**R05G6.4 Nitric oxide synthase-interacting protein homolog, Caenorhabditis elegans**

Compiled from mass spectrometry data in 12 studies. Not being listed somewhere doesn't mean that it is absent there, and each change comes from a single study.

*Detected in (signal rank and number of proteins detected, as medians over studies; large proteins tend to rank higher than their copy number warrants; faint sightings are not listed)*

* whole organism — #2200 of 5200 (2 studies, 1400 to 3100)
* young adult — #2500 of 5400 (1 study)
* whole animal — #2600 of 5000 (3 studies, 1900 to 3400)
* L4 larva — #3100 of 6000 (1 study)
* whole body — #3000 of 5100 (4 studies, 2700 to 3000)

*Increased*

* whole adult C. elegans worms; day 5 vs day 1 of adulthood, wild type: 5.4× (n=4)

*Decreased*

* whole adult C. elegans worms; daf-2(e1370) vs wild type, both at day 15 of adulthood: 51× (n=4)

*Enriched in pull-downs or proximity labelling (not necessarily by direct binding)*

* streptavidin pull-downs of biotinylated proteins from whole Caenorhabditis elegans animals; DAF-16::TurboID pull-down in daf-2(e1370) vs control line pull-down: 110× (n=3)